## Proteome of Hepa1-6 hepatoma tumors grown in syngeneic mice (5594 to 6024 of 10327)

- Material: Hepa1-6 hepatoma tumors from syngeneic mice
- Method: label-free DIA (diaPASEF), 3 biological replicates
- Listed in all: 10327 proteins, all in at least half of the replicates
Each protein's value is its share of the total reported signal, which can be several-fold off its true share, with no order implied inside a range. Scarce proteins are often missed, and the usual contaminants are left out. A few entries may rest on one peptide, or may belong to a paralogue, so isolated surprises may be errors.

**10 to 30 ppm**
Gene,Protein id,Name
Abca1,P41233,Phospholipid-transporting ATPase ABCA1
Abhd13,Q80UX8,Protein ABHD13
Abhd4,Q8VD66,(Lyso)-N-acylphosphatidylethanolamine lipase
Acad11,Q80XL6,Acyl-CoA dehydrogenase family member 11
Acnat1,A2AKK5,Acyl-coenzyme A amino acid N-acyltransferase 1
Adat3,Q6PAT0,Probable inactive tRNA-specific adenosine deaminase-like protein 3
Adgrg1,Q8K209,Adhesion G-protein coupled receptor G1
Adgrl2,Q8JZZ7,Adhesion G protein-coupled receptor L2
Afap1l1,Q8BZI0,Actin filament-associated protein 1-like 1
Agap3,Q8VHH5,"Arf-GAP with GTPase, ANK repeat and PH domain-containing protein 3"
Akirin1,Q99LF1,Akirin-1
Akt1s1,Q9D1F4,Proline-rich AKT1 substrate 1
Aktip,Q64362,AKT-interacting protein
Alox5,P48999,Polyunsaturated fatty acid 5-lipoxygenase
Ankrd44,B2RXR6,Serine/threonine-protein phosphatase 6 regulatory ankyrin repeat subunit B
Ankrd46,Q8BTZ5,Ankyrin repeat domain-containing protein 46
Aox1,O54754,Aldehyde oxidase 1
Ap4m1,Q9JKC7,AP-4 complex subunit mu-1
Apob,E9Q414,Apolipoprotein B-100
Arhgap6,O54834,Rho GTPase-activating protein 6
Arhgef18,Q6P9R4,Rho guanine nucleotide exchange factor 18
Arhgef28,P97433,Rho guanine nucleotide exchange factor 28
As3mt,Q91WU5,Arsenite methyltransferase
Atm,Q62388,Serine-protein kinase ATM
Bloc1s5,Q8R015,Biogenesis of lysosome-related organelles complex 1 subunit 5
Brd9,Q3UQU0,Bromodomain-containing protein 9
C1d,O35473,Nuclear nucleic acid-binding protein C1D
Cacul1,Q8R0X2,CDK2-associated and cullin domain-containing protein 1
Casp12,O08736,Caspase-12
Cavin2,Q63918,Caveolae-associated protein 2
Cc2d1a,Q8K1A6,Coiled-coil and C2 domain-containing protein 1A
Ccm2,Q8K2Y9,Cerebral cavernous malformations protein 2 homolog
Ccna2,P51943,Cyclin-A2
Cd300a,Q6SJQ0,CMRF35-like molecule 8
Cd40,P27512,Tumor necrosis factor receptor superfamily member 5
Cdca8,Q8BHX3,Borealin
Cdk19,Q8BWD8,Cyclin-dependent kinase 19
Cdkn2b,P55271,Cyclin-dependent kinase 4 inhibitor B
Cdyl,Q9WTK2,Chromodomain Y-like protein
Cep131,Q62036,Centrosomal protein of 131 kDa
Chchd1,Q9CQA6,Small ribosomal subunit protein mS37
Chd8,Q09XV5,Chromodomain-helicase-DNA-binding protein 8
Chic2,Q9D9G3,Cysteine-rich hydrophobic domain-containing protein 2
Chml,Q9QZD5,Rab proteins geranylgeranyltransferase component A 2
Chmp7,Q8R1T1,Charged multivesicular body protein 7
Chst14,Q80V53,Carbohydrate sulfotransferase 14
Chtf18,Q8BIW9,Chromosome transmission fidelity protein 18 homolog
Cks2,P56390,Cyclin-dependent kinases regulatory subunit 2
Clcn3,P51791,H(+)/Cl(-) exchange transporter 3
Cmtm3,Q99LJ5,CKLF-like MARVEL transmembrane domain-containing protein 3
Commd6,Q3V4B5,COMM domain-containing protein 6
Coq3,Q8BMS4,"Ubiquinone biosynthesis O-methyltransferase, mitochondrial"
Cpb2,Q9JHH6,Carboxypeptidase B2
Cpn1,Q9JJN5,Carboxypeptidase N catalytic chain
Crp,P14847,C-reactive protein
Cryl1,Q99KP3,Lambda-crystallin homolog
Ctdspl,P58465,CTD small phosphatase-like protein
Ctdspl2,Q8BG15,CTD small phosphatase-like protein 2
Cthrc1,Q9D1D6,Collagen triple helix repeat-containing protein 1
Cuedc2,Q9CXX9,CUE domain-containing protein 2
Cwc25,Q9DBF7,Pre-mRNA-splicing factor CWC25 homolog
Cyp27a1,Q9DBG1,"Sterol 26-hydroxylase, mitochondrial"
Ddhd2,Q80Y98,Triacylglycerol hydrolase DDHD2
Ddx28,Q9CWT6,Probable ATP-dependent RNA helicase DDX28
Dennd3,A2RT67,DENN domain-containing protein 3
Derl3,Q9D8K3,Derlin-3
Dffa,O54786,DNA fragmentation factor subunit alpha
Dgkz,Q80UP3,Diacylglycerol kinase zeta
Dhrs11,Q3U0B3,Dehydrogenase/reductase SDR family member 11
Dip2a,Q8BWT5,Disco-interacting protein 2 homolog A
Dnttip1,Q99LB0,Deoxynucleotidyltransferase terminal-interacting protein 1
Dock4,P59764,Dedicator of cytokinesis protein 4
Dtnbp1,Q91WZ8,Dysbindin
Ehhadh,Q9DBM2,Peroxisomal bifunctional enzyme
Ell,O08856,RNA polymerase II elongation factor ELL
Epm2aip1,Q8VEH5,EPM2A-interacting protein 1
Ercc5,P35689,DNA excision repair protein ERCC-5
Etfbkmt,Q80ZM3,Electron transfer flavoprotein beta subunit lysine methyltransferase
Etnk1,Q9D4V0,Ethanolamine kinase 1
Ets1,P27577,Protein C-ets-1
Extl3,Q9WVL6,Exostosin-like 3
F10,O88947,Coagulation factor X
F9,P16294,Coagulation factor IX
Fads2,Q9Z0R9,Acyl-CoA 6-desaturase
Faim,Q9WUD8,Fas apoptotic inhibitory molecule 1
Fam20a,Q8CID3,Pseudokinase FAM20A
Fancd2,Q80V62,Fanconi anemia group D2 protein homolog
Fbp2,P70695,"Fructose-1,6-bisphosphatase isozyme 2"
Fbxo28,Q8BIG4,F-box only protein 28
Fbxo7,Q3U7U3,F-box only protein 7
Fibp,Q9JI19,Acidic fibroblast growth factor intracellular-binding protein
Fig4,Q91WF7,Polyphosphoinositide phosphatase
Fyttd1,Q91Z49,UAP56-interacting factor
Gatc,Q8CBY0,"Glutamyl-tRNA(Gln) amidotransferase subunit C, mitochondrial"
Gga2,Q6P5E6,ADP-ribosylation factor-binding protein GGA2
Glt8d1,Q6NSU3,Glycosyltransferase 8 domain-containing protein 1
Gp1bb,P56400,Platelet glycoprotein Ib beta chain
Gsdmc,Q99NB5,Gasdermin-C
Gtpbp8,Q9CY28,GTP-binding protein 8
Hbb-bh1,P04444,Hemoglobin subunit beta-H1
Hp,Q61646,Haptoglobin
Hspbap1,Q8BK58,HSPB1-associated protein 1
Htra1,Q9R118,Serine protease HTRA1
Igfals,P70389,Insulin-like growth factor-binding protein complex acid labile subunit
Ighv1-62-3/Ighv1-72,P01754,Ig heavy chain V region 1-62-3
Iqcb1,Q8BP00,IQ calmodulin-binding motif-containing protein 1
Iqsec2,Q5DU25,IQ motif and SEC7 domain-containing protein 2
Irf5,P56477,Interferon regulatory factor 5
Irs1,P35569,Insulin receptor substrate 1
Isg20l2,Q3U1G5,Interferon-stimulated 20 kDa exonuclease-like 2
Itm2c,Q91VK4,Integral membrane protein 2C
Jmy,Q9QXM1,Junction-mediating and -regulatory protein
Jpt2,Q6PGH2,Jupiter microtubule associated homolog 2
Kat6b,Q8BRB7,Histone acetyltransferase KAT6B
Kcnn4,O89109,Intermediate conductance calcium-activated potassium channel protein 4
Kctd5,Q8VC57,BTB/POZ domain-containing protein KCTD5
Kdm1b,Q8CIG3,Lysine-specific histone demethylase 1B
Kdm3a,Q6PCM1,Lysine-specific demethylase 3A
Kifbp,Q6ZPU9,KIF-binding protein
Kin,Q8K339,DNA/RNA-binding protein KIN17
Klf4,Q60793,Krueppel-like factor 4
Kxd1,Q80XH1,KxDL motif-containing protein 1
Ldhd,Q7TNG8,"Probable D-lactate dehydrogenase, mitochondrial"
Limk2,O54785,LIM domain kinase 2
Litaf,Q9JLJ0,Lipopolysaccharide-induced tumor necrosis factor-alpha factor homolog
Loxhd1,C8YR32,Lipoxygenase homology domain-containing protein 1
Lpl,P11152,Lipoprotein lipase
Lrp1b,Q9JI18,Low-density lipoprotein receptor-related protein 1B
Lrrc8d,Q8BGR2,Volume-regulated anion channel subunit LRRC8D
Ltbp4,Q8K4G1,Latent-transforming growth factor beta-binding protein 4
Malt1,Q2TBA3,Mucosa-associated lymphoid tissue lymphoma translocation protein 1 homolog
Manbal,Q9D8X0,Protein MANBAL
Map3k7,Q62073,Mitogen-activated protein kinase kinase kinase 7
Map4k5,Q8BPM2,Mitogen-activated protein kinase kinase kinase kinase 5
Mapre3,Q6PER3,Microtubule-associated protein RP/EB family member 3
Max,P28574,Protein max
Mcfd2,Q8K5B2,Multiple coagulation factor deficiency protein 2 homolog
Med15,Q924H2,Mediator of RNA polymerase II transcription subunit 15
Mettl9,Q9EPL4,Protein-L-histidine N-pros-methyltransferase
Mib1,Q80SY4,E3 ubiquitin-protein ligase MIB1
Micos13,Q8R404,MICOS complex subunit MIC13
Mier1,Q5UAK0,Mesoderm induction early response protein 1
Mlh1,Q9JK91,DNA mismatch repair protein Mlh1
Mmgt1,Q8K273,ER membrane protein complex subunit 5
Mocs1,Q5RKZ7,Molybdenum cofactor biosynthesis protein 1
Mon1b,Q8BMQ8,Vacuolar fusion protein MON1 homolog B
Mphosph6,Q9D1Q1,M-phase phosphoprotein 6
Mphosph8,Q3TYA6,M-phase phosphoprotein 8
Mrgbp,Q9DAT2,MRG/MORF4L-binding protein
Mrtfb,P59759,Myocardin-related transcription factor B
Mthfd2,P18155,"Bifunctional methylenetetrahydrofolate dehydrogenase/cyclohydrolase, mitochondrial"
Mtnd5,P03921,NADH-ubiquinone oxidoreductase chain 5
Myl3,P09542,Myosin light chain 3
Myo10,F8VQB6,Unconventional myosin-X
Ncoa2,Q61026,Nuclear receptor coactivator 2
Ncoa3,O09000,Nuclear receptor coactivator 3
Ndst1,Q3UHN9,Bifunctional heparan sulfate N-deacetylase/N-sulfotransferase 1
Ndufa1,O35683,NADH dehydrogenase [ubiquinone] 1 alpha subcomplex subunit 1
Nepro,Q8R2U2,Nucleolus and neural progenitor protein
Nfatc1,O88942,"Nuclear factor of activated T-cells, cytoplasmic 1"
Nos2,P29477,"Nitric oxide synthase, inducible"
Nostrin,Q6WKZ7,Nostrin
Nsd3,Q6P2L6,Histone-lysine N-methyltransferase NSD3
Nubpl,Q9CWD8,Iron-sulfur cluster transfer protein NUBPL
Nudt12,Q9DCN1,NAD-capped RNA hydrolase NUDT12
Nudt19,P11930,Acyl-coenzyme A diphosphatase NUDT19
Nxt1,Q9QZV9,NTF2-related export protein 1
Oma1,Q9D8H7,"Metalloendopeptidase OMA1, mitochondrial"
Optn,Q8K3K8,Optineurin
Ormdl3,Q9CPZ6,ORM1-like protein 3
Osbpl2,Q8BX94,Oxysterol-binding protein-related protein 2
Otud6b,Q8K2H2,Deubiquitinase OTUD6B
Otulinl,Q3TVP5,Inactive ubiquitin thioesterase OTULINL
P01630,P01630,Ig kappa chain V-II region 7S34.1
P01756,P01756,Ig heavy chain V region MOPC 104E
P01878,P01878,Ig alpha chain C region
P2ry10,Q8BFU7,Putative P2Y purinoceptor 10
Pan3,Q640Q5,PAN2-PAN3 deadenylation complex subunit Pan3
Pcmtd2,Q8BHD8,Protein-L-isoaspartate O-methyltransferase domain-containing protein 2
Pdcd2l,Q8C5N5,Programmed cell death protein 2-like
Pde6d,O55057,"Retinal rod rhodopsin-sensitive cGMP 3',5'-cyclic phosphodiesterase subunit delta"
Pdzd8,B9EJ80,PDZ domain-containing protein 8
Pex1,Q5BL07,Peroxisomal ATPase PEX1
Phf8,Q80TJ7,Histone lysine demethylase PHF8
Phlda3,Q9WV95,Pleckstrin homology-like domain family A member 3
Phxr5,P08399,Putative per-hexamer repeat protein 5
Pik3r6,Q3U6Q4,Phosphoinositide 3-kinase regulatory subunit 6
Pkp2,Q9CQ73,Plakophilin-2
Plin1,Q8CGN5,Perilipin-1
Plxdc2,Q9DC11,Plexin domain-containing protein 2
Polr3d,Q91WD1,DNA-directed RNA polymerase III subunit RPC4
Polr3h,Q9D2C6,DNA-directed RNA polymerase III subunit RPC8
Ppp1r14b,Q62084,Protein phosphatase 1 regulatory subunit 14B
Prune2,Q52KR3,Protein prune homolog 2
Psme3ip1,Q91WE2,PSME3-interacting protein
Pstpip1,P97814,Proline-serine-threonine phosphatase-interacting protein 1
Ptprk,P35822,Receptor-type tyrosine-protein phosphatase kappa
Pts,Q9R1Z7,6-pyruvoyl tetrahydrobiopterin synthase
Q8C0X8,Q8C0X8,Sperm motility kinase X
Rab3ip,Q68EF0,Rab-3A-interacting protein
Rab4a,P56371,Ras-related protein Rab-4A
Rabepk,Q8VCH5,Rab9 effector protein with kelch motifs
Rasip1,Q3U0S6,Ras-interacting protein 1
Rassf7,Q9DD19,Ras association domain-containing protein 7
Rbck1,Q9WUB0,RanBP-type and C3HC4-type zinc finger-containing protein 1
Rce1,P57791,CAAX prenyl protease 2
Recql,Q9Z129,ATP-dependent DNA helicase Q1
Rfc1,P35601,Replication factor C subunit 1
Rft1,Q8C3B8,Man(5)GlcNAc(2)-PP-dolichol translocation protein RFT1
Riok1,Q922Q2,Serine/threonine-protein kinase RIO1
Rmdn2,Q8BSE0,Regulator of microtubule dynamics protein 2
Rnf31,Q924T7,E3 ubiquitin-protein ligase RNF31
Rusf1,Q91W34,RUS family member 1
S100a1,P56565,Protein S100-A1
Samd4b,Q80XS6,Protein Smaug homolog 2
Sar1a,P36536,Small COPII coat GTPase SAR1A
Sema4c,Q64151,Semaphorin-4C
Sh2b1,Q91ZM2,SH2B adapter protein 1
Sh2d4a,Q9D7V1,SH2 domain-containing protein 4A
Sik3,Q6P4S6,Serine/threonine-protein kinase SIK3
Sike1,Q9CPR7,Suppressor of IKBKE 1
Sinhcaf,Q8C8M1,SIN3-HDAC complex-associated factor
Sirt6,P59941,NAD-dependent protein deacylase sirtuin-6
Slain2,Q8CI08,SLAIN motif-containing protein 2
Slc38a10,Q5I012,Solute carrier family 38 member 10
Slc38a7,Q8BWH0,Sodium-coupled neutral amino acid transporter 7
Slc7a5,Q9Z127,Large neutral amino acids transporter small subunit 1
Slu7,Q8BHJ9,Pre-mRNA-splicing factor SLU7
Smad5,P97454,Mothers against decapentaplegic homolog 5
Smap,Q9R0P4,Small acidic protein
Smpd1,Q04519,Sphingomyelin phosphodiesterase
Smyd3,Q9CWR2,Histone-lysine N-methyltransferase SMYD3
Snx13,Q6PHS6,Sorting nexin-13
Sox9,Q04887,Transcription factor SOX-9
Sp110,Q8BVK9,Sp110 nuclear body protein
Spast,Q9QYY8,Spastin
Spns1,Q8R0G7,Protein spinster homolog 1
Srebf1,Q9WTN3,Sterol regulatory element-binding protein 1
Stard5,Q9EPQ7,StAR-related lipid transfer protein 5
Steap4,Q923B6,Metalloreductase STEAP4
Steep1,Q8VDP2,STING ER exit protein
Synrg,Q5SV85,Synergin gamma
Tacc2,Q9JJG0,Transforming acidic coiled-coil-containing protein 2
Taf2,Q8C176,Transcription initiation factor TFIID subunit 2
Taf7,Q9R1C0,Transcription initiation factor TFIID subunit 7
Tarbp2,P97473,RISC-loading complex subunit TARBP2
Tbc1d23,Q8K0F1,TBC1 domain family member 23
Tbc1d4,Q8BYJ6,TBC1 domain family member 4
Tbc1d9,Q3UYK3,TBC1 domain family member 9
Tbl1xr1,Q8BHJ5,F-box-like/WD repeat-containing protein TBL1XR1
Tdg,P56581,G/T mismatch-specific thymine DNA glycosylase
Tdrd3,Q91W18,Tudor domain-containing protein 3
Ten1,Q9D7K2,CST complex subunit TEN1
Tep1,P97499,Telomerase protein component 1
Tjap1,Q9DCD5,Tight junction-associated protein 1
Tle3,Q08122,Transducin-like enhancer protein 3
Tm2d3,Q8BJ83,TM2 domain-containing protein 3
Tmem126b,Q9D1R1,"Complex I assembly factor TMEM126B, mitochondrial"
Tmem177,Q8BPE4,Transmembrane protein 177
Tmem259,Q8CIV2,Membralin
Tmem38a,Q3TMP8,Trimeric intracellular cation channel type A
Tmem53,Q9D0Z3,Transmembrane protein 53
Tmem87b,Q8BKU8,Transmembrane protein 87B
Tmub1,Q9JMG3,Transmembrane and ubiquitin-like domain-containing protein 1
Tpcn2,Q8BWC0,Two pore channel protein 2
Trim12a,Q99PQ1,Tripartite motif-containing protein 12A
Ttc7a,Q8BGB2,Tetratricopeptide repeat protein 7A
Ttc9c,Q810A3,Tetratricopeptide repeat protein 9C
Ttf2,Q5NC05,Transcription termination factor 2
Tti1,Q91V83,TELO2-interacting protein 1 homolog
Twnk,Q8CIW5,Twinkle mtDNA helicase
Tyms,P07607,Thymidylate synthase
Ubl7,Q91W67,Ubiquitin-like protein 7
Ugt2a3,Q8BWQ1,UDP-glucuronosyltransferase 2A3
Usf2,Q64705,Upstream stimulatory factor 2
Usp3,Q91W36,Ubiquitin carboxyl-terminal hydrolase 3
Usp30,Q3UN04,Ubiquitin carboxyl-terminal hydrolase 30
Wdr83,Q9DAJ4,WD repeat domain-containing protein 83
Wipf2,Q6PEV3,WAS/WASL-interacting protein family member 2
Xaf1,Q5NBU8,XIAP-associated factor 1
Ythdc2,B2RR83,3'-5' RNA helicase YTHDC2
Zfp36l1,P23950,mRNA decay activator protein ZFP36L1
Zfx,P17012,Zinc finger X-chromosomal protein
Zhx1,P70121,Zinc fingers and homeoboxes protein 1
Znf687,Q9D2D7,Zinc finger protein 687
Znf787,Q8BIF9,Zinc finger protein 787
Zwint,Q9CQU5,Outer kinetochore KNL1 complex subunit ZWINT

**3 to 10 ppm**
Gene,Accession,Protein
Acsf3,Q3URE1,"Malonate--CoA ligase ACSF3, mitochondrial"
Alg3,Q8K2A8,"Dol-P-Man:Man(5)GlcNAc(2)-PP-Dol alpha-1,3-mannosyltransferase"
Ankmy2,Q3TPE9,Ankyrin repeat and MYND domain-containing protein 2
Ap5b1,Q3TAP4,AP-5 complex subunit beta-1
Atp5mc2,P56383,"ATP synthase F(0) complex subunit C2, mitochondrial"
Atp6v0d2,Q80SY3,V-type proton ATPase subunit d 2
B4galt7,Q8R087,"Beta-1,4-galactosyltransferase 7"
Bloc1s4,Q8VED2,Biogenesis of lysosome-related organelles complex 1 subunit 4
Bltp2,Q5SYL3,Bridge-like lipid transfer protein family member 2
Camsap1,A2AHC3,Calmodulin-regulated spectrin-associated protein 1
Cbll1,Q9JIY2,E3 ubiquitin-protein ligase Hakai
Cdc27,A2A6Q5,Cell division cycle protein 27 homolog
Cdk13,Q69ZA1,Cyclin-dependent kinase 13
Cdk8,Q8R3L8,Cyclin-dependent kinase 8
Chac2,Q9CQG1,Putative glutathione-specific gamma-glutamylcyclotransferase 2
Clcn7,O70496,H(+)/Cl(-) exchange transporter 7
Cma1,P21844,Chymase
Cox11,Q6P8I6,"Cytochrome c oxidase assembly protein COX11, mitochondrial"
Csnk1g2,Q8BVP5,Casein kinase I isoform gamma-2
Cyb5r4,Q3TDX8,Cytochrome b5 reductase 4
Cyld,Q80TQ2,Ubiquitin carboxyl-terminal hydrolase CYLD
Cyth3,O08967,Cytohesin-3
Ddx11,Q6AXC6,ATP-dependent DNA helicase DDX11
Degs1,O09005,Sphingolipid delta(4)-desaturase DES1
Dgcr8,Q9EQM6,Microprocessor complex subunit DGCR8
Dtx2,Q8R3P2,Probable E3 ubiquitin-protein ligase DTX2
Dyrk1a,Q61214,Dual specificity tyrosine-phosphorylation-regulated kinase 1A
Egln3,Q91UZ4,Prolyl hydroxylase EGLN3
Elovl7,Q9D2Y9,Very long chain fatty acid elongase 7
Enpep,P16406,Glutamyl aminopeptidase
Erf,P70459,ETS domain-containing transcription factor ERF
Fahd2a,Q3TC72,"Oxaloacetate tautomerase Fahd2a, mitochondrial"
Fars2,Q99M01,"Phenylalanine--tRNA ligase, mitochondrial"
Fastkd5,Q7TMV3,"FAST kinase domain-containing protein 5, mitochondrial"
Fbxl8,Q8CIG9,F-box/LRR-repeat protein 8
Fbxo38,Q8BMI0,F-box only protein 38
Filip1l,Q6P6L0,Filamin A-interacting protein 1-like
Focad,A2AKG8,Focadhesin
Fra10ac1,Q8BP78,Protein FRA10AC1 homolog
Gas7,Q60780,Growth arrest-specific protein 7
Gcfc2,Q8BKT3,Intron Large complex component GCFC2
Gls2,Q571F8,"Glutaminase liver isoform, mitochondrial"
Gps2,Q921N8,G protein pathway suppressor 2
Gpsm1,Q6IR34,G-protein-signaling modulator 1
Gsta4,P24472,Glutathione S-transferase A4
Gtpbp3,Q923K4,"5-taurinomethyluridine-[tRNA] synthase subunit GTPB3, mitochondrial"
Haus8,Q99L00,HAUS augmin-like complex subunit 8
Hint3,Q9CPS6,Adenosine 5'-monophosphoramidase HINT3
Hmces,Q8R1M0,Abasic site processing protein HMCES
Hmgb3,O54879,High mobility group protein B3
Hnf1a,P22361,Hepatocyte nuclear factor 1-alpha
Hnmt,Q91VF2,Histamine N-methyltransferase
Hsd3b7,Q9EQC1,3 beta-hydroxysteroid dehydrogenase type 7
Inpp5a,Q7TNC9,Inositol polyphosphate-5-phosphatase A
Isca1,Q9D924,"Iron-sulfur cluster assembly 1 homolog, mitochondrial"
Itfg2,Q91WI7,KICSTOR complex protein ITFG2
Katna1,Q9WV86,Katanin p60 ATPase-containing subunit A1
Kirrel1,Q80W68,Kin of IRRE-like protein 1
Klhl22,Q99JN2,Kelch-like protein 22
Knop1,Q9Z2Q2,Lysine-rich nucleolar protein 1
Lipt1,Q8VCM4,"Lipoyl amidotransferase LIPT1, mitochondrial"
Lmbrd2,Q8C561,G-protein coupled receptor-associated protein LMBRD2
Macroh2a2,Q8CCK0,Core histone macro-H2A.2
Map1b,P14873,Microtubule-associated protein 1B
Mbd1,Q9Z2E2,Methyl-CpG-binding domain protein 1
Mcl1,P97287,Induced myeloid leukemia cell differentiation protein Mcl-1 homolog
Met,P16056,Hepatocyte growth factor receptor
Midn,Q3TPJ7,Midnolin
Mpp7,Q8BVD5,MAGUK p55 subfamily member 7
Mthfsd,Q3URQ7,Methenyltetrahydrofolate synthase domain-containing protein
Mtmr10,Q7TPM9,Myotubularin-related protein 10
Mto1,Q923Z3,"5-taurinomethyluridine-[tRNA] synthase subunit MTO1, mitochondrial"
Mtx2,O88441,Metaxin-2
Ncapg2,Q6DFV1,Condensin-2 complex subunit G2
Nfrkb,Q6PIJ4,Nuclear factor related to kappa-B-binding protein
Nmnat1,Q9EPA7,Nicotinamide/nicotinic acid mononucleotide adenylyltransferase 1
Nmnat3,Q99JR6,Nicotinamide/nicotinic acid mononucleotide adenylyltransferase 3
Oard1,Q8R5F3,ADP-ribose glycohydrolase OARD1
Ormdl1,Q921I0,ORM1-like protein 1
P01654,P01654,Ig kappa chain V-III region PC 2880/PC 1229
Pank3,Q8R2W9,Pantothenate kinase 3
Pcgf2,P23798,Polycomb group RING finger protein 2
Pcmtd1,P59913,Protein-L-isoaspartate O-methyltransferase domain-containing protein 1
Pdss2,Q33DR3,All trans-polyprenyl-diphosphate synthase PDSS2
Pglyrp2,Q8VCS0,N-acetylmuramoyl-L-alanine amidase
Pigo,Q9JJI6,"GPI ethanolamine phosphate transferase 3, catalytic subunit"
Pik3r2,O08908,Phosphatidylinositol 3-kinase regulatory subunit beta
Pip5k1c,O70161,Phosphatidylinositol 4-phosphate 5-kinase type-1 gamma
Pipox,Q9D826,Peroxisomal sarcosine oxidase
Pnkd,Q69ZP3,Probable thioesterase PNKD
Ptprb,B2RU80,Receptor-type tyrosine-protein phosphatase beta
Ptprcap,Q64697,Protein tyrosine phosphatase receptor type C-associated protein
Pxdc1,Q8JZU6,PX domain-containing protein 1
Q8R3Y5,Q8R3Y5,Uncharacterized protein C19orf47 homolog
Rab13,Q9DD03,Ras-related protein Rab-13
Rbm38,Q62176,RNA-binding protein 38
Rfwd3,Q8CIK8,E3 ubiquitin-protein ligase RFWD3
Rnasek,Q8K3C0,Ribonuclease kappa
Rnf214,Q8BFU3,RING finger protein 214
Rpap1,Q80TE0,RNA polymerase II-associated protein 1
Rpe,Q8VEE0,Ribulose-phosphate 3-epimerase
Rpp21,Q8R040,Ribonuclease P protein subunit p21
Rsbn1,Q80T69,Lysine-specific demethylase 9
Scfd2,Q8BTY8,Sec1 family domain-containing protein 2
Sdf4,Q61112,45 kDa calcium-binding protein
Septin4,P28661,Septin-4
Shb,Q6PD21,SH2 domain-containing adapter protein B
Slc29a3,Q99P65,Equilibrative nucleoside transporter 3
Slc30a1,Q60738,Proton-coupled zinc antiporter SLC30A1
Slc4a2,P13808,Anion exchange protein 2
Slc7a6,Q8BGK6,Y+L amino acid transporter 2
Smarcal1,Q8BJL0,SWI/SNF-related matrix-associated actin-dependent regulator of chromatin subfamily A-like protein 1
Smim8,Q9CQQ0,Small integral membrane protein 8
Snx24,Q9CRB0,Sorting nexin-24
Socs7,Q8VHQ2,Suppressor of cytokine signaling 7
Spred2,Q924S7,"Sprouty-related, EVH1 domain-containing protein 2"
Srd5a3,Q9WUP4,Polyprenal reductase
Stx2,Q00262,Syntaxin-2
Syne1,Q6ZWR6,Nesprin-1
Taf1,Q80UV9,Transcription initiation factor TFIID subunit 1
Tdrd7,Q8K1H1,Tudor domain-containing protein 7
Telo2,Q9DC40,Telomere length regulation protein TEL2 homolog
Timeless,Q9R1X4,Protein timeless homolog
Tmed3,Q78IS1,Transmembrane emp24 domain-containing protein 3
Tor4a,Q8BH02,Torsin-4A
Traf2,P39429,TNF receptor-associated factor 2
Trim11,Q99PQ2,E3 ubiquitin-protein ligase TRIM11
Trim27,Q62158,Zinc finger protein RFP
Trpv2,Q9WTR1,Transient receptor potential cation channel subfamily V member 2
Tsr2,Q8C8T8,Pre-rRNA-processing protein TSR2 homolog
Ttpal,Q9D3D0,Alpha-tocopherol transfer protein-like
Uimc1,Q5U5Q9,BRCA1-A complex subunit RAP80
Usp33,Q8R5K2,Ubiquitin carboxyl-terminal hydrolase 33
Vamp5,Q9Z2P8,Vesicle-associated membrane protein 5
Vegfa,Q00731,"Vascular endothelial growth factor A, long form"
Was,P70315,Actin nucleation-promoting factor WAS
Wdr73,Q9CWR1,Integrator complex assembly factor WDR73
Wfs1,P56695,Wolframin
Wwp2,Q9DBH0,NEDD4-like E3 ubiquitin-protein ligase WWP2
Zc3h10,Q8R205,Zinc finger CCCH domain-containing protein 10
Zdhhc5,Q8VDZ4,Palmitoyltransferase ZDHHC5
Znf239,P24399,Zinc finger protein 239
Znf507,Q6ZPY5,Zinc finger protein 507
Znf518b,B2RRE4,Zinc finger protein 518B